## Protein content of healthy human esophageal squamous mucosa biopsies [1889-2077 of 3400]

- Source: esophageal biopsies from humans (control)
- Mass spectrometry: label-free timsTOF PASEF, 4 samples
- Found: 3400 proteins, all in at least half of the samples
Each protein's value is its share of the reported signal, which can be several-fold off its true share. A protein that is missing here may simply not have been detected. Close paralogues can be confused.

{"rank": 1889, "gene": "MUC1", "name": "Mucin-1", "amount (ppm)": 54}
{"rank": 1890, "gene": "ANP32B", "name": "Acidic leucine-rich nuclear phosphoprotein 32 family member B", "amount (ppm)": 54}
{"rank": 1891, "gene": "MGAT1", "name": "Alpha-1,3-mannosyl-glycoprotein 2-beta-N-acetylglucosaminyltransferase", "amount (ppm)": 54}
{"rank": 1892, "gene": "LEMD2", "name": "LEM domain-containing protein 2", "amount (ppm)": 54}
{"rank": 1893, "gene": "TBL2", "name": "Transducin beta-like protein 2", "amount (ppm)": 54}
{"rank": 1894, "gene": "MRPL40", "name": "Large ribosomal subunit protein mL40", "amount (ppm)": 54}
{"rank": 1895, "gene": "SDHB", "name": "Succinate dehydrogenase [ubiquinone] iron-sulfur subunit, mitochondrial", "amount (ppm)": 54}
{"rank": 1896, "gene": "NSUN2", "name": "RNA cytosine C(5)-methyltransferase NSUN2", "amount (ppm)": 54}
{"rank": 1897, "gene": "TMOD2", "name": "Tropomodulin-2", "amount (ppm)": 54}
{"rank": 1898, "gene": "SON", "name": "Protein SON", "amount (ppm)": 53}
{"rank": 1899, "gene": "IBA57", "name": "Iron-sulfur cluster assembly factor IBA57, mitochondrial", "amount (ppm)": 53}
{"rank": 1900, "gene": "CD9", "name": "CD9 antigen", "amount (ppm)": 53}
{"rank": 1901, "gene": "SEPTIN10", "name": "Septin-10", "amount (ppm)": 53}
{"rank": 1902, "gene": "NDUFV1", "name": "NADH dehydrogenase [ubiquinone] flavoprotein 1, mitochondrial", "amount (ppm)": 53}
{"rank": 1903, "gene": "PTPRF", "name": "Receptor-type tyrosine-protein phosphatase F", "amount (ppm)": 53}
{"rank": 1904, "gene": "FER1L6", "name": "Fer-1-like protein 6", "amount (ppm)": 53}
{"rank": 1905, "gene": "TMCO1", "name": "Calcium load-activated calcium channel", "amount (ppm)": 53}
{"rank": 1906, "gene": "CRAT", "name": "Carnitine O-acetyltransferase", "amount (ppm)": 53}
{"rank": 1907, "gene": "MKI67", "name": "Proliferation marker protein Ki-67", "amount (ppm)": 53}
{"rank": 1908, "gene": "GLUL", "name": "Glutamine synthetase", "amount (ppm)": 53}
{"rank": 1909, "gene": "VCAN", "name": "Versican core protein", "amount (ppm)": 53}
{"rank": 1910, "gene": "PSMB10", "name": "Proteasome subunit beta type-10", "amount (ppm)": 53}
{"rank": 1911, "gene": "SF3B4", "name": "Splicing factor 3B subunit 4", "amount (ppm)": 53}
{"rank": 1912, "gene": "DPF2", "name": "Zinc finger protein ubi-d4", "amount (ppm)": 53}
{"rank": 1913, "gene": "RAP1GAP", "name": "Rap1 GTPase-activating protein 1", "amount (ppm)": 53}
{"rank": 1914, "gene": "SHTN1", "name": "Shootin-1", "amount (ppm)": 53}
{"rank": 1915, "gene": "ASNS", "name": "Asparagine synthetase [glutamine-hydrolyzing]", "amount (ppm)": 53}
{"rank": 1916, "gene": "OSBPL8", "name": "Oxysterol-binding protein-related protein 8", "amount (ppm)": 53}
{"rank": 1917, "gene": "S100A7", "name": "Protein S100-A7", "amount (ppm)": 53}
{"rank": 1918, "gene": "KIAA1671", "name": "Uncharacterized protein KIAA1671", "amount (ppm)": 53}
{"rank": 1919, "gene": "RO60", "name": "RNA-binding protein RO60", "amount (ppm)": 52}
{"rank": 1920, "gene": "PPM1G", "name": "Protein phosphatase 1G", "amount (ppm)": 52}
{"rank": 1921, "gene": "TOR1AIP1", "name": "Torsin-1A-interacting protein 1", "amount (ppm)": 52}
{"rank": 1922, "gene": "ATP4B", "name": "Potassium-transporting ATPase subunit beta", "amount (ppm)": 52}
{"rank": 1923, "gene": "NIBAN1", "name": "Protein Niban 1", "amount (ppm)": 52}
{"rank": 1924, "gene": "EPB41", "name": "Protein 4.1", "amount (ppm)": 52}
{"rank": 1925, "gene": "RBM12", "name": "RNA-binding protein 12", "amount (ppm)": 52}
{"rank": 1926, "gene": "COPS7A", "name": "COP9 signalosome complex subunit 7a", "amount (ppm)": 52}
{"rank": 1927, "gene": "PALMD", "name": "Palmdelphin", "amount (ppm)": 52}
{"rank": 1928, "gene": "RPAP3", "name": "RNA polymerase II-associated protein 3", "amount (ppm)": 52}
{"rank": 1929, "gene": "SNAPIN", "name": "SNARE-associated protein Snapin", "amount (ppm)": 52}
{"rank": 1930, "gene": "CD74", "name": "HLA class II histocompatibility antigen gamma chain", "amount (ppm)": 52}
{"rank": 1931, "gene": "PTK7", "name": "Inactive tyrosine-protein kinase 7", "amount (ppm)": 52}
{"rank": 1932, "gene": "UPF1", "name": "Regulator of nonsense transcripts 1", "amount (ppm)": 52}
{"rank": 1933, "gene": "ZNF326", "name": "DBIRD complex subunit ZNF326", "amount (ppm)": 51}
{"rank": 1934, "gene": "HPRT1", "name": "Hypoxanthine-guanine phosphoribosyltransferase", "amount (ppm)": 51}
{"rank": 1935, "gene": "RAB3D", "name": "Ras-related protein Rab-3D", "amount (ppm)": 51}
{"rank": 1936, "gene": "DDX24", "name": "ATP-dependent RNA helicase DDX24", "amount (ppm)": 51}
{"rank": 1937, "gene": "MLPH", "name": "Melanophilin", "amount (ppm)": 51}
{"rank": 1938, "gene": "STK26", "name": "Serine/threonine-protein kinase 26", "amount (ppm)": 51}
{"rank": 1939, "gene": "ITSN1", "name": "Intersectin-1", "amount (ppm)": 51}
{"rank": 1940, "gene": "CSTF2", "name": "Cleavage stimulation factor subunit 2", "amount (ppm)": 51}
{"rank": 1941, "gene": "NOLC1", "name": "Nucleolar and coiled-body phosphoprotein 1", "amount (ppm)": 51}
{"rank": 1942, "gene": "MYH13", "name": "Myosin-13", "amount (ppm)": 51}
{"rank": 1943, "gene": "MAGT1", "name": "Dolichyl-diphosphooligosaccharide--protein glycosyltransferase subunit MAGT1", "amount (ppm)": 51}
{"rank": 1944, "gene": "MRPL41", "name": "Large ribosomal subunit protein mL41", "amount (ppm)": 51}
{"rank": 1945, "gene": "TRMT112", "name": "Multifunctional methyltransferase subunit TRM112-like protein", "amount (ppm)": 51}
{"rank": 1946, "gene": "STT3A", "name": "Dolichyl-diphosphooligosaccharide--protein glycosyltransferase subunit STT3A", "amount (ppm)": 51}
{"rank": 1947, "gene": "KLC1", "name": "Kinesin light chain 1", "amount (ppm)": 51}
{"rank": 1948, "gene": "ACOT7", "name": "Cytosolic acyl coenzyme A thioester hydrolase", "amount (ppm)": 51}
{"rank": 1949, "gene": "AUH", "name": "Methylglutaconyl-CoA hydratase, mitochondrial", "amount (ppm)": 51}
{"rank": 1950, "gene": "SWT1", "name": "Transcriptional protein SWT1", "amount (ppm)": 51}
{"rank": 1951, "gene": "ACADSB", "name": "Short/branched chain specific acyl-CoA dehydrogenase, mitochondrial", "amount (ppm)": 50}
{"rank": 1952, "gene": "OPTN", "name": "Optineurin", "amount (ppm)": 50}
{"rank": 1953, "gene": "CHID1", "name": "Chitinase domain-containing protein 1", "amount (ppm)": 50}
{"rank": 1954, "gene": "SMARCC2", "name": "SWI/SNF complex subunit SMARCC2", "amount (ppm)": 50}
{"rank": 1955, "gene": "EXOC8", "name": "Exocyst complex component 8", "amount (ppm)": 50}
{"rank": 1956, "gene": "FBP1", "name": "Fructose-1,6-bisphosphatase 1", "amount (ppm)": 50}
{"rank": 1957, "gene": "MESD", "name": "LRP chaperone MESD", "amount (ppm)": 50}
{"rank": 1958, "gene": "SMC4", "name": "Structural maintenance of chromosomes protein 4", "amount (ppm)": 50}
{"rank": 1959, "gene": "PLG", "name": "Plasminogen", "amount (ppm)": 50}
{"rank": 1960, "gene": "SAFB2", "name": "Scaffold attachment factor B2", "amount (ppm)": 50}
{"rank": 1961, "gene": "SF3B6", "name": "Splicing factor 3B subunit 6", "amount (ppm)": 50}
{"rank": 1962, "gene": "CLIC4", "name": "Chloride intracellular channel protein 4", "amount (ppm)": 50}
{"rank": 1963, "gene": "ICAM1", "name": "Intercellular adhesion molecule 1", "amount (ppm)": 50}
{"rank": 1964, "gene": "SOWAHC", "name": "Ankyrin repeat domain-containing protein SOWAHC", "amount (ppm)": 50}
{"rank": 1965, "gene": "SFXN3", "name": "Sideroflexin-3", "amount (ppm)": 50}
{"rank": 1966, "gene": "PTPN6", "name": "Tyrosine-protein phosphatase non-receptor type 6", "amount (ppm)": 50}
{"rank": 1967, "gene": "EDC4", "name": "Enhancer of mRNA-decapping protein 4", "amount (ppm)": 49}
{"rank": 1968, "gene": "CHD4", "name": "Chromodomain-helicase-DNA-binding protein 4", "amount (ppm)": 49}
{"rank": 1969, "gene": "TPM2", "name": "Tropomyosin beta chain", "amount (ppm)": 49}
{"rank": 1970, "gene": "PPFIBP1", "name": "Liprin-beta-1", "amount (ppm)": 49}
{"rank": 1971, "gene": "TMF1", "name": "TATA element modulatory factor", "amount (ppm)": 49}
{"rank": 1972, "gene": "EFTUD2", "name": "116 kDa U5 small nuclear ribonucleoprotein component", "amount (ppm)": 49}
{"rank": 1973, "gene": "ENO2", "name": "Gamma-enolase", "amount (ppm)": 49}
{"rank": 1974, "gene": "TIMM50", "name": "Mitochondrial import inner membrane translocase subunit TIM50", "amount (ppm)": 49}
{"rank": 1975, "gene": "STAU2", "name": "Double-stranded RNA-binding protein Staufen homolog 2", "amount (ppm)": 49}
{"rank": 1976, "gene": "EPHX2", "name": "Bifunctional epoxide hydrolase 2", "amount (ppm)": 49}
{"rank": 1977, "gene": "MCCC2", "name": "Methylcrotonoyl-CoA carboxylase beta chain, mitochondrial", "amount (ppm)": 49}
{"rank": 1978, "gene": "BZW1", "name": "eIF5-mimic protein 2", "amount (ppm)": 49}
{"rank": 1979, "gene": "ACOX1", "name": "Peroxisomal acyl-coenzyme A oxidase 1", "amount (ppm)": 49}
{"rank": 1980, "gene": "MECP2", "name": "Methyl-CpG-binding protein 2", "amount (ppm)": 49}
{"rank": 1981, "gene": "CXADR", "name": "Coxsackievirus and adenovirus receptor", "amount (ppm)": 49}
{"rank": 1982, "gene": "SCO2", "name": "Protein SCO2 homolog, mitochondrial", "amount (ppm)": 49}
{"rank": 1983, "gene": "PBRM1", "name": "Protein polybromo-1", "amount (ppm)": 49}
{"rank": 1984, "gene": "SAR1A", "name": "Small COPII coat GTPase SAR1A", "amount (ppm)": 49}
{"rank": 1985, "gene": "PIR", "name": "Pirin", "amount (ppm)": 49}
{"rank": 1986, "gene": "ARHGEF17", "name": "Rho guanine nucleotide exchange factor 17", "amount (ppm)": 49}
{"rank": 1987, "gene": "MYO1D", "name": "Unconventional myosin-Id", "amount (ppm)": 49}
{"rank": 1988, "gene": "GCLC", "name": "Glutamate--cysteine ligase catalytic subunit", "amount (ppm)": 49}
{"rank": 1989, "gene": "DDX50", "name": "ATP-dependent RNA helicase DDX50", "amount (ppm)": 49}
{"rank": 1990, "gene": "MYH10", "name": "Myosin-10", "amount (ppm)": 49}
{"rank": 1991, "gene": "PGC", "name": "Gastricsin", "amount (ppm)": 48}
{"rank": 1992, "gene": "RPL22L1", "name": "Ribosomal protein eL22-like", "amount (ppm)": 48}
{"rank": 1993, "gene": "NUP153", "name": "Nuclear pore complex protein Nup153", "amount (ppm)": 48}
{"rank": 1994, "gene": "NAPG", "name": "Gamma-soluble NSF attachment protein", "amount (ppm)": 48}
{"rank": 1995, "gene": "TMX2", "name": "Thioredoxin-related transmembrane protein 2", "amount (ppm)": 48}
{"rank": 1996, "gene": "IK", "name": "Protein Red", "amount (ppm)": 48}
{"rank": 1997, "gene": "FTSJ3", "name": "pre-rRNA 2'-O-ribose RNA methyltransferase FTSJ3", "amount (ppm)": 48}
{"rank": 1998, "gene": "CLTB", "name": "Clathrin light chain B", "amount (ppm)": 48}
{"rank": 1999, "gene": "GIT1", "name": "ARF GTPase-activating protein GIT1", "amount (ppm)": 48}
{"rank": 2000, "gene": "VPS37B", "name": "Vacuolar protein sorting-associated protein 37B", "amount (ppm)": 48}
{"rank": 2001, "gene": "CRYBG2", "name": "Beta/gamma crystallin domain-containing protein 2", "amount (ppm)": 48}
{"rank": 2002, "gene": "NDUFA12", "name": "NADH dehydrogenase [ubiquinone] 1 alpha subcomplex subunit 12", "amount (ppm)": 48}
{"rank": 2003, "gene": "DNAJC3", "name": "DnaJ homolog subfamily C member 3", "amount (ppm)": 48}
{"rank": 2004, "gene": "ASS1", "name": "Argininosuccinate synthase", "amount (ppm)": 48}
{"rank": 2005, "gene": "UBA5", "name": "Ubiquitin-like modifier-activating enzyme 5", "amount (ppm)": 48}
{"rank": 2006, "gene": "RBM10", "name": "RNA-binding protein 10", "amount (ppm)": 48}
{"rank": 2007, "gene": "MLF2", "name": "Myeloid leukemia factor 2", "amount (ppm)": 47}
{"rank": 2008, "gene": "GRPEL1", "name": "GrpE protein homolog 1, mitochondrial", "amount (ppm)": 47}
{"rank": 2009, "gene": "PSMB8", "name": "Proteasome subunit beta type-8", "amount (ppm)": 47}
{"rank": 2010, "gene": "ATXN10", "name": "Ataxin-10", "amount (ppm)": 47}
{"rank": 2011, "gene": "TIAL1", "name": "Nucleolysin TIAR", "amount (ppm)": 47}
{"rank": 2012, "gene": "SLC27A4", "name": "Long-chain fatty acid transport protein 4", "amount (ppm)": 47}
{"rank": 2013, "gene": "EPB41L2", "name": "Band 4.1-like protein 2", "amount (ppm)": 47}
{"rank": 2014, "gene": "AP2M1", "name": "AP-2 complex subunit mu", "amount (ppm)": 47}
{"rank": 2015, "gene": "SIK3", "name": "Serine/threonine-protein kinase SIK3", "amount (ppm)": 47}
{"rank": 2016, "gene": "APOA2", "name": "Apolipoprotein A-II", "amount (ppm)": 47}
{"rank": 2017, "gene": "IGLV1-47", "name": "Immunoglobulin lambda variable 1-47", "amount (ppm)": 47}
{"rank": 2018, "gene": "MRI1", "name": "Methylthioribose-1-phosphate isomerase", "amount (ppm)": 47}
{"rank": 2019, "gene": "LSP1", "name": "Lymphocyte-specific protein 1", "amount (ppm)": 47}
{"rank": 2020, "gene": "CLPP", "name": "ATP-dependent Clp protease proteolytic subunit, mitochondrial", "amount (ppm)": 47}
{"rank": 2021, "gene": "TTC1", "name": "Tetratricopeptide repeat protein 1", "amount (ppm)": 47}
{"rank": 2022, "gene": "MBD2", "name": "Methyl-CpG-binding domain protein 2", "amount (ppm)": 47}
{"rank": 2023, "gene": "MXRA5", "name": "Matrix-remodeling-associated protein 5", "amount (ppm)": 47}
{"rank": 2024, "gene": "HTRA2", "name": "Serine protease HTRA2, mitochondrial", "amount (ppm)": 46}
{"rank": 2025, "gene": "XPO1", "name": "Exportin-1", "amount (ppm)": 46}
{"rank": 2026, "gene": "SNCA", "name": "Alpha-synuclein", "amount (ppm)": 46}
{"rank": 2027, "gene": "TM9SF4", "name": "Transmembrane 9 superfamily member 4", "amount (ppm)": 46}
{"rank": 2028, "gene": "EIF2B4", "name": "Translation initiation factor eIF2B subunit delta", "amount (ppm)": 46}
{"rank": 2029, "gene": "AMBP", "name": "Protein AMBP", "amount (ppm)": 46}
{"rank": 2030, "gene": "STAU1", "name": "Double-stranded RNA-binding protein Staufen homolog 1", "amount (ppm)": 46}
{"rank": 2031, "gene": "FYCO1", "name": "FYVE and coiled-coil domain-containing protein 1", "amount (ppm)": 46}
{"rank": 2032, "gene": "LEO1", "name": "RNA polymerase-associated protein LEO1", "amount (ppm)": 46}
{"rank": 2033, "gene": "SCAMP1", "name": "Secretory carrier-associated membrane protein 1", "amount (ppm)": 46}
{"rank": 2034, "gene": "SUN1", "name": "SUN domain-containing protein 1", "amount (ppm)": 46}
{"rank": 2035, "gene": "PCK2", "name": "Phosphoenolpyruvate carboxykinase [GTP], mitochondrial", "amount (ppm)": 46}
{"rank": 2036, "gene": "CPPED1", "name": "Serine/threonine-protein phosphatase CPPED1", "amount (ppm)": 46}
{"rank": 2037, "gene": "RAI14", "name": "Ankycorbin", "amount (ppm)": 46}
{"rank": 2038, "gene": "PMM2", "name": "Phosphomannomutase 2", "amount (ppm)": 46}
{"rank": 2039, "gene": "ABCF3", "name": "ATP-binding cassette sub-family F member 3", "amount (ppm)": 46}
{"rank": 2040, "gene": "VILL", "name": "Villin-like protein", "amount (ppm)": 46}
{"rank": 2041, "gene": "NAA10", "name": "N-alpha-acetyltransferase 10", "amount (ppm)": 46}
{"rank": 2042, "gene": "ACSL1", "name": "Long-chain-fatty-acid--CoA ligase 1", "amount (ppm)": 46}
{"rank": 2043, "gene": "BNIP1", "name": "Vesicle transport protein SEC20", "amount (ppm)": 46}
{"rank": 2044, "gene": "PLCB3", "name": "1-phosphatidylinositol 4,5-bisphosphate phosphodiesterase beta-3", "amount (ppm)": 46}
{"rank": 2045, "gene": "GSPT1", "name": "Eukaryotic peptide chain release factor GTP-binding subunit ERF3A", "amount (ppm)": 46}
{"rank": 2046, "gene": "FAM98B", "name": "Protein FAM98B", "amount (ppm)": 46}
{"rank": 2047, "gene": "PIP4K2A", "name": "Phosphatidylinositol 5-phosphate 4-kinase type-2 alpha", "amount (ppm)": 46}
{"rank": 2048, "gene": "ISOC2", "name": "Isochorismatase domain-containing protein 2", "amount (ppm)": 46}
{"rank": 2049, "gene": "WNK1", "name": "Serine/threonine-protein kinase WNK1", "amount (ppm)": 45}
{"rank": 2050, "gene": "GBP2", "name": "Guanylate-binding protein 2", "amount (ppm)": 45}
{"rank": 2051, "gene": "CPNE1", "name": "Copine-1", "amount (ppm)": 45}
{"rank": 2052, "gene": "TOP2B", "name": "DNA topoisomerase 2-beta", "amount (ppm)": 45}
{"rank": 2053, "gene": "SLAIN2", "name": "SLAIN motif-containing protein 2", "amount (ppm)": 45}
{"rank": 2054, "gene": "ITPA", "name": "Inosine triphosphate pyrophosphatase", "amount (ppm)": 45}
{"rank": 2055, "gene": "WIPF2", "name": "WAS/WASL-interacting protein family member 2", "amount (ppm)": 45}
{"rank": 2056, "gene": "PFN2", "name": "Profilin-2", "amount (ppm)": 45}
{"rank": 2057, "gene": "SRPK1", "name": "SRSF protein kinase 1", "amount (ppm)": 45}
{"rank": 2058, "gene": "UBQLN1", "name": "Ubiquilin-1", "amount (ppm)": 45}
{"rank": 2059, "gene": "EPS15L1", "name": "Epidermal growth factor receptor substrate 15-like 1", "amount (ppm)": 45}
{"rank": 2060, "gene": "EIF2B3", "name": "Translation initiation factor eIF2B subunit gamma", "amount (ppm)": 45}
{"rank": 2061, "gene": "SYAP1", "name": "Synapse-associated protein 1", "amount (ppm)": 45}
{"rank": 2062, "gene": "EXOSC10", "name": "Exosome complex component 10", "amount (ppm)": 45}
{"rank": 2063, "gene": "NFKB1", "name": "Nuclear factor NF-kappa-B p105 subunit", "amount (ppm)": 45}
{"rank": 2064, "gene": "PARVA", "name": "Alpha-parvin", "amount (ppm)": 45}
{"rank": 2065, "gene": "SLC16A1", "name": "Monocarboxylate transporter 1", "amount (ppm)": 45}
{"rank": 2066, "gene": "PROM2", "name": "Prominin-2", "amount (ppm)": 45}
{"rank": 2067, "gene": "MINK1", "name": "Misshapen-like kinase 1", "amount (ppm)": 45}
{"rank": 2068, "gene": "BZW2", "name": "eIF5-mimic protein 1", "amount (ppm)": 45}
{"rank": 2069, "gene": "LAMA5", "name": "Laminin subunit alpha-5", "amount (ppm)": 45}
{"rank": 2070, "gene": "PITHD1", "name": "PITH domain-containing protein 1", "amount (ppm)": 45}
{"rank": 2071, "gene": "AP2A2", "name": "AP-2 complex subunit alpha-2", "amount (ppm)": 45}
{"rank": 2072, "gene": "CIAPIN1", "name": "Anamorsin", "amount (ppm)": 45}
{"rank": 2073, "gene": "EBNA1BP2", "name": "Probable rRNA-processing protein EBP2", "amount (ppm)": 45}
{"rank": 2074, "gene": "FAF1", "name": "FAS-associated factor 1", "amount (ppm)": 45}
{"rank": 2075, "gene": "MGST1", "name": "Microsomal glutathione S-transferase 1", "amount (ppm)": 45}
{"rank": 2076, "gene": "TUFT1", "name": "Tuftelin", "amount (ppm)": 45}
{"rank": 2077, "gene": "TTC9", "name": "Tetratricopeptide repeat protein 9A", "amount (ppm)": 44}